RCC1 and BTB domain-containing protein 1 (Rcbtb1), Rattus norvegicus

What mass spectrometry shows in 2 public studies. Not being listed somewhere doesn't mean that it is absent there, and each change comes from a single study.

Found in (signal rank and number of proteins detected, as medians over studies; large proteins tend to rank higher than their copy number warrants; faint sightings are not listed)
  heart primordium	rank 3700 of 7200 (1 study)
  primitive heart tube	rank 4200 of 7100 (1 study)
  INS-1E cells	rank 6200 of 10000 (1 study)

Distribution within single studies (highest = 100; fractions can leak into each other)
  fractions of INS-1E cells: nucleus 100, cytoplasm 39, whole 32, membranes 14

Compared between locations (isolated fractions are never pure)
  nucleus vs total lysate [Rattus norvegicus INS-1E cells]: 2.9-fold higher (n=3)